Loh12cr1 – Loss of heterozygosity 12 chromosomal region 1 protein homolog in Mus musculus [E9Q2W8]

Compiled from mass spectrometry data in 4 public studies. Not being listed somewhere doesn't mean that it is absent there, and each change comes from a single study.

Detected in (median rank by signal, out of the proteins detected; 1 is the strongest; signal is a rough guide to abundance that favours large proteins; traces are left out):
* Th17 cells: rank 4000 of 6000 (1 study)
* brain: rank 4600 of 7600 (1 study)

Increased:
* Ndufs4 knockout vs non-targeting control, in allograft tumors of mouse melanoma cells grown in C57BL/6 mice: 1.3× (n=4)

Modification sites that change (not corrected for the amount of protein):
* S75 phosphorylation (UID15571): 0.1 Gy X-rays vs unirradiated, 0.5 h after irradiation, in mouse IB10 embryonic stem cells: 1.6× higher (n=6)